## CHLRE_07g324550v5, Putative D-lactate dehydrogenase in Chlamydomonas reinhardtii

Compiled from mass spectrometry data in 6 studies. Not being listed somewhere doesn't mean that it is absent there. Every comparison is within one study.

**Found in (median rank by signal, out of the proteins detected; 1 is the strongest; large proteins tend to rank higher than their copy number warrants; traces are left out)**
- cultured cells; rank 1300 of 4400 (4 studies, 1000 to 2100)

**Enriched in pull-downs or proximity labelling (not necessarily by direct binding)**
- anti-HA pull-downs from Chlamydomonas reinhardtii cells | HA-tagged uL5 pull-down (chloramphenicol) vs untagged control pull-down | quantified only in uL5 chloramphenicol (n=3)
- anti-HA pull-downs of plastid ribosomes (uL5c-HA) from Chlamydomonas reinhardtii CC-1690 cells vs anti-HA pull-downs from Chlamydomonas reinhardtii CC-1690 cells without HA-tagged protein | uL5c-HA pull-down vs untagged control, both after 180 min at 40 °C | quantified only in L5-HA 180 min heat (n=3)